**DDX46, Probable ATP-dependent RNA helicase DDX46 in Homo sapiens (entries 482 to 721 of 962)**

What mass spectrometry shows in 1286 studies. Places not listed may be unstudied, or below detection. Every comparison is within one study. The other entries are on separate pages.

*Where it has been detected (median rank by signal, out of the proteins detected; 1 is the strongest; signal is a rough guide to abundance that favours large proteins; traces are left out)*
  MOLM-13 cells | #1200 of 4800 (4 studies, 750 to 1700)
  craniopharyngioma | #1000 of 3600 (1 study)
  HUVEC | #1300 of 6000 (7 studies, 650 to 1700)
  astrocytes | #1100 of 4000 (3 studies, 530 to 1800)
  brainstem organoids | #960 of 3000 (1 study)
  iPSC-derived cortical neurons | #1300 of 5500 (2 studies, 1200 to 1400)
  umbilical vein endothelial cells | #1300 of 5600 (4 studies, 950 to 1800)
  OVCAR-8 cells | #1400 of 6000 (3 studies, 510 to 1400)
  intermediate monocytes | #1100 of 4100 (1 study)
  HepAD38 cells | #1200 of 4400 (1 study)
  HGEK-16 gingival keratinocytes (Homo sapiens with Aggregatibacter aphrophilus) | #1000 of 3300 (1 study)
  RPE1 cells | #1100 of 3800 (4 studies, 890 to 1900)
  bronchial epithelial cells | #1200 of 4600 (2 studies, 680 to 1700)
  soleus muscle | #1400 of 5800 (1 study)
  1411H cells | #820 of 2100 (1 study)
  skin tumor | #1400 of 6500 (1 study)
  glioblastoma stem cells | #970 of 2900 (2 studies, 860 to 1100)
  colorectal adenoma | #1300 of 5200 (2 studies)
  SQ20B cells | #1000 of 3200 (1 study)
  PEO1 cells | #1400 of 6300 (1 study)
  KURAMOCHI cells | #1300 of 5100 (1 study)
  oral squamous cell carcinoma | #1200 of 4600 (1 study)
  prostate cancer organoids | #1500 of 7100 (1 study)
  HGEK-16 gingival keratinocytes (Homo sapiens with Aggregatibacter actinomycetemcomitans) | #1000 of 3300 (1 study)
  HEK293T cells (Homo sapiens with Human immunodeficiency virus 1) | #520 of 800 (1 study)
  brain endothelial cells | #1700 of 8500 (1 study)
  induced hepatocytes | #1400 of 5900 (1 study)
  iPSC-derived myoblasts | #1400 of 5700 (1 study)
  iPSC-derived midbrain progenitor cells | #1500 of 6700 (1 study)
  trophectoderm stem cells | #1000 of 3000 (1 study)
  OV231 cells | #1600 of 7200 (1 study)
  pancreatic stroma | #1400 of 5300 (1 study)
  liver metastasis | #1600 of 7000 (1 study)
  SCC-25 cells | #1100 of 3300 (1 study)
  Capan-2 cells | #920 of 2400 (3 studies, 910 to 920)
  tonsil | #1300 of 5000 (1 study)
  iPSC-derived neurons | #1500 of 6800 (6 studies, 340 to 2800)
  SK-HEP-1 cells | #1100 of 3600 (1 study)
  AMO-1 cells | #1200 of 3900 (2 studies, 310 to 2000)
  low-density neutrophils | #1100 of 3200 (1 study)
  stem cell-derived islets | #1300 of 4700 (1 study)
  Huh7 xenograft tumor (Homo sapiens with Mus musculus) | #1300 of 4400 (1 study)
  patient-derived tumoroids | #1500 of 6600 (1 study)
  iPSC-derived astrocytes | #1600 of 6800 (4 studies, 1200 to 1900)
  kidney endothelial cells | #1800 of 8500 (1 study)
  internal thoracic artery endothelial cells | #1000 of 3000 (1 study)
  HFF-1 cells | #1400 of 5400 (3 studies, 890 to 1900)
  SU-DIPGXIII cells | #990 of 2600 (1 study)
  QH cells | #1200 of 3500 (1 study)
  U-87 MG cells | #1400 of 5200 (4 studies, 840 to 1900)
  cardiac organoids | #1400 of 5200 (2 studies, 1200 to 1700)
  BEAS-2B cells | #1400 of 5100 (2 studies, 1200 to 1600)
  CFPAC-1 cells | #930 of 2200 (2 studies, 860 to 1000)
  H4 cells | #1400 of 5100 (1 study)
  lung endothelial cells | #1800 of 8500 (1 study)
  skeletal muscle myotubes | #1100 of 3300 (1 study)
  NLF cells | #1200 of 3600 (1 study)
  melanoma | #1700 of 7300 (3 studies, 630 to 2000)
  CD8+ T cells | #1100 of 2800 (2 studies, 960 to 1200)
  glioblastoma cells | #1600 of 6400 (5 studies, 260 to 2000)
  SiHa cells (Homo sapiens with Human papillomavirus type 16) | #1300 of 3900 (1 study)
  metastatic pancreatic ductal adenocarcinoma tumor | #1700 of 7000 (1 study)
  NCI-H2030 cells | #1500 of 5600 (2 studies, 1100 to 1900)
  cardiac endothelial cells | #1900 of 8400 (1 study)
  THP-1 cells (Homo sapiens with Mycobacterium marinum) | #1100 of 3100 (1 study)
  cultured adipocytes | #1600 of 6000 (1 study)
  prostate | #1400 of 4700 (2 studies, 1200 to 1600)
  dermis | #1000 of 2500 (2 studies, 360 to 1700)
  HMEC-1 cells | #1200 of 3300 (1 study)
  brain organoids (Homo sapiens with Oropouche virus) | #1500 of 5200 (1 study)
  esophagus | #1200 of 3400 (5 studies, 560 to 1900)
  pancreatic tumor epithelium | #1200 of 3200 (1 study)
  coronary artery endothelial cells | #1400 of 4700 (3 studies, 760 to 1500)
  bone marrow | #1300 of 3800 (2 studies, 1200 to 1300)
  microglia | #1800 of 7200 (1 study)
  HSC-6 cells | #1200 of 3200 (1 study)
  HK-2 cells | #1400 of 4600 (2 studies, 1100 to 1700)
  endothelial colony forming cells | #1900 of 8300 (1 study)
  kidney | #1500 of 5200 (2 studies, 930 to 2100)
  adipose-derived stem cells | #1200 of 3100 (1 study)
  monocytes (Homo sapiens with Zika virus) | #1100 of 2800 (1 study)
  monocytes | #1100 of 3000 (3 studies, 470 to 1200)
  dermal fibroblasts | #1600 of 5700 (9 studies, middle half 1300 to 2400)
  skin fibroblasts | #1400 of 4100 (8 studies, middle half 1000 to 1600)
  MRC-5 cells | #1300 of 3500 (1 study)
  high-grade glioma | #1400 of 4600 (1 study)
  PANC-1 and stellate cell co-culture | #1000 of 2200 (1 study)
  placental villi (Homo sapiens with Zika virus) | #1200 of 3200 (1 study)
  BxPC-3 cells | #1200 of 3300 (3 studies, 850 to 1200)
  LPS141 cells | #1800 of 6600 (1 study)
  iPSC-derived cardioids | #1500 of 4600 (1 study)
  stem cell-derived cardiomyocyte aggregates | #1400 of 4000 (1 study)
  small airway | #1100 of 2600 (1 study)
  C3A cells | #1300 of 3400 (1 study)
  kidney cortex | #670 of 960 (1 study)
  liver endothelial cells | #2000 of 8400 (1 study)
  hCMEC/D3 cells | #1600 of 5500 (2 studies, 1600 to 1700)
  circulating osteoprogenitor cells | #1200 of 2900 (1 study)
  thrombus | #1100 of 2300 (1 study)
  limbal epithelial stem cells | #1400 of 4100 (1 study)
  CuFi-5 cells | #1300 of 3700 (1 study)
  lung | #1500 of 4700 (7 studies, 460 to 2100)
  placental villi | #1300 of 3200 (1 study)
  white matter | #1900 of 6900 (1 study)
  Huh-7 Lunet cells | #1200 of 2700 (1 study)
  thyroid gland | #1400 of 4100 (2 studies)
  midbrain organoids | #1500 of 4400 (2 studies)
  HCC1937 cells | #1500 of 4100 (1 study)
  EBC-1 cells | #1600 of 5000 (2 studies, 1300 to 2000)
  blood outgrowth endothelial cells | #2100 of 8300 (1 study)
  pelvis bone marrow | #1700 of 5500 (1 study)
  Hs 766T cells | #1100 of 2400 (2 studies, 980 to 1300)
  LX-2 cells | #2000 of 7300 (2 studies, 1400 to 2500)
  podocytes | #1200 of 2700 (2 studies, 910 to 1500)
  vertebra | #1700 of 5700 (1 study)
  NBL-S cells | #1400 of 3900 (1 study)
  aortic smooth muscle cells | #1700 of 5300 (1 study)
  pelvis | #1700 of 5400 (1 study)
  blood neutrophils | #1500 of 3900 (8 studies, middle half 1100 to 1800)
  colorectal tumor | #1500 of 4000 (5 studies, 950 to 1700)
  meibomian gland carcinoma cells | #1400 of 3800 (1 study)
  H1944 cells | #1200 of 2700 (1 study)
  intestinal epithelial cell monolayers | #1700 of 5500 (1 study)
  skull bone marrow | #1600 of 4300 (1 study)
  HFF-1 cells (Homo sapiens with Monkeypox virus) | #1300 of 3000 (1 study)
  cholangiocytes | #2000 of 7500 (1 study)
  MCF7-TR cells | #1300 of 3100 (1 study)
  brain | #1800 of 5700 (2 studies, 1400 to 2200)
  myotubes | #1400 of 3500 (2 studies, 1100 to 1700)
  MDA-MB-415 cells | #1500 of 4000 (1 study)
  iPSC-derived macrophages | #1600 of 4500 (4 studies, 1400 to 1900)
  regulatory T cells | #1300 of 3100 (1 study)
  oral squamous cell carcinoma tissue | #990 of 1700 (1 study)
  fibroblastic foci | #1300 of 2700 (1 study)
  iPSC-derived neural stem cells (Homo sapiens with Dengue virus) | #940 of 1500 (1 study)
  RCC4 cells | #1900 of 6300 (1 study)
  gastric tumor tissue immune cells | #980 of 1600 (1 study)
  kidney organoids | #1500 of 3800 (2 studies, 1200 to 1800)
  CD3+ T cells | #1400 of 3100 (1 study)
  bronchial epithelial cells (Homo sapiens with Severe acute respiratory syndrome coronavirus 2) | #1800 of 5400 (1 study)
  synovial fibroblasts | #1900 of 6000 (1 study)
  786-O cells | #1100 of 2200 (1 study)
  tumor interstitial fluid | #1200 of 2200 (1 study)
  ReN-derived astrocytes | #1200 of 2300 (1 study)
  iPSC-derived neural stem cells (Homo sapiens with Zika virus) | #960 of 1500 (1 study)
  gingival fibroblasts (Homo sapiens with Human alphaherpesvirus 1) | #1800 of 5200 (1 study)
  HPDE cells | #1300 of 2500 (1 study)
  breast | #2000 of 6600 (2 studies, 360 to 3700)
  keratinocytes | #1600 of 4100 (6 studies, 890 to 2000)
  bronchial epithelial cells (Homo sapiens with Severe acute respiratory syndrome-related coronavirus) | #1800 of 5400 (1 study)
  cortical neurons | #1200 of 2200 (1 study)
  epithelium overlying fibroblastic foci | #1300 of 2500 (1 study)
  LN-18 cells | #1200 of 2300 (1 study)
  dental pulp stem cells | #1700 of 4400 (1 study)
  MUTZ-3 cells | #1600 of 4200 (1 study)
  pancreatic islets | #1700 of 4700 (3 studies, 810 to 2400)
  BT40 cells | #1700 of 4600 (1 study)
  monocyte-derived macrophages | #1900 of 5700 (6 studies, 1100 to 2300)
  granulosa cells | #1600 of 4000 (4 studies, 1200 to 1900)
  Purkinje cells | #1500 of 3400 (1 study)
  IMR-32 cells | #1400 of 3200 (1 study)
  iPSC-derived neural stem cells | #1000 of 1500 (1 study)
  pancreas | #1500 of 3600 (6 studies, 680 to 1900)
  SiHa cells | #980 of 1400 (1 study)
  colon mucosa | #1600 of 3700 (4 studies, 1100 to 2100)
  sonicate fluid | #1400 of 2700 (1 study)
  hepatocyte spheroids | #1500 of 3400 (2 studies, 860 to 2200)
  thyroid | #1200 of 1900 (1 study)
  conventional CD4+ T cells | #1400 of 3000 (1 study)
  pancreatic ductal adenocarcinoma cells | #1000 of 1400 (1 study)
  CD8+ T cell clones | #1400 of 2800 (1 study)
  myoblasts | #1400 of 2700 (2 studies, 1100 to 1700)
  colon | #1800 of 4400 (6 studies, 1100 to 2600)
  CHLA-266 cells | #1400 of 2700 (1 study)
  dentate gyrus | #1900 of 4900 (1 study)
  endometrium | #1700 of 4000 (1 study)
  skin organoid epidermis | #2300 of 7100 (1 study)
  jejunal enteroids | #2300 of 6700 (1 study)
  myoblasts (Homo sapiens with Zika virus) | #1600 of 3300 (1 study)
  hepatocytes | #1700 of 3800 (6 studies, 1200 to 2500)
  skull | #1800 of 4200 (2 studies, 1800 to 1900)
  epidermis of skin equivalent | #1700 of 3700 (1 study)
  macrophages | #1700 of 3600 (2 studies)
  myospheres | #1400 of 2500 (1 study)
  colon goblet cells | #2400 of 6800 (1 study)
  T-ALL cells | #1300 of 2100 (1 study)
  Tig120 fibroblasts | #1700 of 3500 (1 study)
  adipose tissue mast cells | #1600 of 3000 (1 study)
  exocrine pancreas parenchyma | #1500 of 2500 (1 study)
  primary hepatocytes | #2200 of 5400 (2 studies, 2000 to 2300)
  bone marrow mesenchymal stromal cells | #2000 of 4800 (2 studies, 1900 to 2200)
  skin | #1900 of 4100 (6 studies, 1400 to 2400)
  liver | #2000 of 4800 (17 studies, middle half 1700 to 2900)
  intestine | #1500 of 2600 (1 study)
  skin mast cells | #1600 of 2900 (1 study)
  air-liquid interface bronchial epithelial cultures (Homo sapiens with Rhinovirus C) | #1300 of 1900 (1 study)
  cardiac microtissue | #1700 of 3300 (1 study)
  HepaRG cells | #1400 of 2200 (1 study)
  neutrophils | #1700 of 3100 (4 studies, 1300 to 1900)
  ascending colon | #1500 of 2300 (1 study)
  choroid plexus organoids | #2400 of 6300 (1 study)
  pheochromocytoma cells | #1900 of 3600 (1 study)
  hTERT-BJ-5ta fibroblasts | #1500 of 2300 (1 study)
  frontal lobe | #1700 of 3000 (1 study)
  3D bone model | #1800 of 3300 (1 study)
  ileum | #1900 of 3500 (1 study)
  teratoma | #1800 of 3400 (1 study)
  cardiac fibroblasts | #1800 of 3200 (2 studies, 1100 to 2500)
  IMR-90 cells | #2800 of 7500 (1 study)
  blastocyst | #2400 of 5800 (1 study)
  glioblastoma tumor | #1800 of 3100 (1 study)
  heart | #1900 of 3600 (2 studies, 1100 to 2800)
  epithelial cells | #1700 of 2900 (1 study)
  right atrium | #2400 of 5200 (2 studies, 2100 to 2600)
  thoracic aorta | #2700 of 6800 (1 study)
  H226 cells | #1800 of 3100 (1 study)
  SGBS preadipocytes | #1700 of 2600 (1 study)
  stratum corneum | #2000 of 3500 (1 study)
  HCT-15 cells | #2500 of 5900 (2 studies, 1100 to 4000)
  gingival crevicular fluid (Homo sapiens with microbial community) | #1700 of 2500 (1 study)
  bone marrow stromal stem cells | #2000 of 3700 (1 study)
  differentiated neurons | #1900 of 3200 (1 study)
  jejunal enterocytes | #2700 of 6200 (1 study)
  heart left ventricle | #2800 of 6800 (2 studies, 2000 to 3600)
  KGN cells | #2200 of 4100 (3 studies, 1200 to 2300)
  paraganglioma | #2000 of 3500 (1 study)
  intestinal organoid monolayers (Homo sapiens with microbial community) | #2700 of 6300 (1 study)
  cerebellum | #2100 of 3700 (1 study)
  neuroepithelial stem cells | #2000 of 3200 (1 study)
  bile duct | #2400 of 4600 (1 study)
  mammary xenograft tumor (Homo sapiens with Mus musculus) | #3200 of 8100 (1 study)
  olfactory mucosa | #2100 of 3300 (1 study)
  left atrium | #2600 of 5300 (1 study)
  left ventricle | #2900 of 6200 (3 studies, 2400 to 3600)
  glioblastoma primary cells | #2100 of 3200 (1 study)
  urinary bladder | #2600 of 4600 (1 study)
  cerebral cortex | #2900 of 5600 (3 studies, 1600 to 3700)
  coronary artery smooth muscle cells | #2400 of 3600 (2 studies, 2200 to 2600)
  jejunal mucosa | #3200 of 6400 (1 study)
  perirhinal cortex | #2800 of 4900 (1 study)